# Gramd1a (Protein Aster-A), Mus musculus [Q8VEF1]

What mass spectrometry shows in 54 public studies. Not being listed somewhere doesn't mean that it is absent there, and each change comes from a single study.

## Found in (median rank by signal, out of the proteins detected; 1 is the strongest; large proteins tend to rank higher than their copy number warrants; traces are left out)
* primary neurons | rank 2600 of 9200 (1 study)
* fetal liver HSPCs | rank 1900 of 3800 (1 study)
* γδT17 cells | rank 2500 of 6100 (1 study)
* hippocampal neurons | rank 3000 of 8000 (1 study)
* striatum | rank 3600 of 8800 (1 study)
* pancreatic islets | rank 3700 of 8400 (3 studies, 3500 to 4400)
* cortical neurons | rank 3400 of 6500 (4 studies, 2700 to 3500)
* CD8+ T cells | rank 3500 of 6800 (4 studies, 3100 to 4100)
* cytotoxic T cells | rank 3500 of 6800 (3 studies, 3400 to 3800)
* naive CD8+ T cells | rank 2900 of 4300 (1 study)
* cortical neurons (Mus musculus with West Nile virus) | rank 3100 of 4800 (1 study)
* MIN6 cells | rank 4200 of 8300 (1 study)
* testis | rank 4400 of 8900 (2 studies, 3900 to 4800)
* Neuro-2a cells | rank 4300 of 7200 (2 studies, 4200 to 4400)
* hippocampus | rank 4400 of 7500 (2 studies, 3900 to 4900)
* prefrontal cortex | rank 4100 of 6200 (1 study)
* IMG microglial cells | rank 4700 of 8300 (1 study)
* liver sinusoidal endothelial cells | rank 4200 of 6500 (1 study)
* cerebral cortex | rank 4900 of 8600 (1 study)
* CD4+ T cells | rank 4600 of 7100 (3 studies, 4400 to 4900)
* retina | rank 4800 of 7300 (1 study)
* brain | rank 5300 of 8500 (4 studies, 3600 to 6300)
* liver | rank 7100 of 11000 (1 study)

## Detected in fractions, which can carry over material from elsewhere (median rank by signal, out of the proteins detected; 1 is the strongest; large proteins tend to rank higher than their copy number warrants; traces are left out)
* bone marrow, membranes | rank 2400 of 8900 (1 study)

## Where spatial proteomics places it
* endoplasmic reticulum and golgi apparatus | E14TG2a cells
* endoplasmic reticulum | cortical neurons

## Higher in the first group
* Myc knockout vs control, in splenic follicular B cells from mice, sorted and activated in culture with anti-IgM and IL-4 for 24 h: 1.7x (n=3)
* anti-IgM + anti-CD40 + IL-4 (40 h) vs naive, in B cells purified from lymph nodes of adult C57BL/6 mice: 1.6x (n=3)
* anti-IgM + IL-4 (40 h) vs naive, in B cells purified from lymph nodes of adult C57BL/6 mice: 1.9x (n=3)
* CD3/CD28 activation for 24 h vs non-stimulated, empty vector, in primary CD4+ T cells from mice transduced with an empty vector: 2x (n=4)
* CD3/CD28 activation for 48 h vs non-stimulated, empty vector, in primary CD4+ T cells from mice transduced with an empty vector: 2x (n=4)
* 6-AN/Cys@ZIF-8 (24 h) vs untreated, in mouse Hepa1-6 hepatoma cells: 1.9x (n=4)
* LPS (24 h) vs untreated, in wild type cells, in immortalized adult-derived mouse microglial (IMG) cells: 1.8x (n=3)
* LPS (24 h) vs untreated, in Kdm5b knockout cells, in immortalized adult-derived mouse microglial (IMG) cells: 1.6x (n=3)
* Neisseria OMVs (50 µg/mL, 24 h) vs PBS, in mouse macrophages in culture: 2x (n=3)
* tirapazamine-resistant subline (kept in 5 µM tirapazamine) vs parental line, in mouse MH22a hepatoma cells: 1.7x (n=3)
* CpG vs mock, in MutuDC dendritic cell line from mouse: quantified only in CpG (n=3)
* hypoxia vs normoxia, wild type, in murine T cells: 1.7x (n=4)

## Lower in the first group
* LPS and IL-4 (24 h) vs naive, in CD19+ B cells sorted from lymph nodes of adult C57BL/6 mice: quantified only in naive (n=3)
* 4 weeks vs 1 week of age, in brain of C57BL/6J mice: 2.6x (n=9)
* CD3/CD28 stimulation for 48 h vs not stimulated, Foxk1 knockout, in CD8+ T cells from wild-type mice: 2.3x (n=4)
* IL-4 vs untreated, in cultured primary mouse mast cells: 2.5x (n=4)
* IgE and IL-33 vs untreated, in cultured primary mouse mast cells: 1.7x (n=4)

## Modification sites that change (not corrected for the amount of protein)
* S12 phosphorylation (Q8VEF1): ruxolitinib and EPO vs EPO alone, wild-type JAK2, in mouse Ba/F3 pro-B cells expressing JAK2: 3.7x lower (n=4)
* S12 phosphorylation (Q8VEF1): Ybx1 shRNA knockdown vs non-targeting shRNA, in mouse Ba/F3 pro-B cells expressing JAK2 V617F: 2.7x lower (n=4)
* S16 phosphorylation (Q8VEF1): chronic insulin vs untreated, both insulin-stimulated, in mouse 3T3-L1 adipocytes differentiated in culture: 2.4x lower (n=4)
* S257 phosphorylation (Q8VEF1): insulin (100 nM, 10 min) vs no insulin, in MPQ-treated cells, in mouse 3T3-L1 adipocytes differentiated in culture: 2.2x lower (n=4)
* S265 phosphorylation (Q8VEF1): insulin stimulation vs no insulin, both untreated, in 3T3-L1 adipocytes differentiated in culture from fibroblasts: 2.3x lower (n=4)
* S265 phosphorylation (Q8VEF1): JAK2 V617F vs wild-type JAK2, both untreated, in mouse Ba/F3 pro-B cells expressing JAK2: 2.8x lower (n=4)
* S265 phosphorylation (Q8VEF1): EPO vs untreated, wild-type JAK2, in mouse Ba/F3 pro-B cells expressing JAK2: 3.1x lower (n=4)
* S265 phosphorylation (Q8VEF1): ruxolitinib and EPO vs EPO alone, wild-type JAK2, in mouse Ba/F3 pro-B cells expressing JAK2: 3.2x higher (n=4)
* S269 phosphorylation (Q8VEF1): LY2090314 (100 nM, 20 min) vs DMSO, in mouse 3T3-L1 adipocytes differentiated in culture: 1.8x higher (n=4)
* S269 phosphorylation (Q8VEF1): chronic insulin vs untreated, both insulin-stimulated, in mouse 3T3-L1 adipocytes differentiated in culture: 1.8x lower (n=4)
* S269 phosphorylation (Q8VEF1): JAK2 V617F vs wild-type JAK2, both untreated, in mouse Ba/F3 pro-B cells expressing JAK2: 3.3x lower (n=4)
* S269 phosphorylation (Q8VEF1): EPO vs untreated, wild-type JAK2, in mouse Ba/F3 pro-B cells expressing JAK2: 3.9x lower (n=4)
* S269 phosphorylation (Q8VEF1): ruxolitinib and EPO vs EPO alone, wild-type JAK2, in mouse Ba/F3 pro-B cells expressing JAK2: 3.2x higher (n=4)
* S269 phosphorylation (Q8VEF1): MEK inhibitor vs DMSO, in mouse Ba/F3 pro-B cells expressing JAK2 V617F: 3.4x higher (n=4)
* S273 phosphorylation (Q8VEF1): ruxolitinib and EPO vs EPO alone, wild-type JAK2, in mouse Ba/F3 pro-B cells expressing JAK2: 1.7x higher (n=4)